== His-Phe ==

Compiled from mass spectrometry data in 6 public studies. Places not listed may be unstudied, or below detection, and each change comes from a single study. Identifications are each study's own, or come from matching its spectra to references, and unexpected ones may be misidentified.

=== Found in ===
- cultured cells (Eggerthella lenta)  1 study
- cultured cells (Fusobacterium nucleatum)  1 study
- jejunum lumen (Homo sapiens)  1 study
- feces (Homo sapiens)  1 study
- A549 cells (Homo sapiens)  1 study
- A549 cells (Homo sapiens with Rickettsia parkeri)  1 study
- cultured cells (Veillonella parvula)  1 study
- small intestine lumen (microbial community with Homo sapiens)  1 study
- stool (microbial community with Homo sapiens)  1 study
- feces (microbial community with Homo sapiens)  1 study

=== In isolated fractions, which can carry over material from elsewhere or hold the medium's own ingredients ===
- cultured cells, culture medium (Veillonella parvula)  1 study

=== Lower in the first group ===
- 48 h vs 6 h of growth in CHG medium — anaerobic liquid cultures of Fusobacterium nucleatum (cells and medium) — 1.5× (n=3)
- 48 h vs 6 h of growth in Gifu medium — anaerobic liquid cultures of Fusobacterium nucleatum (cells and medium) — 1.5× (n=3)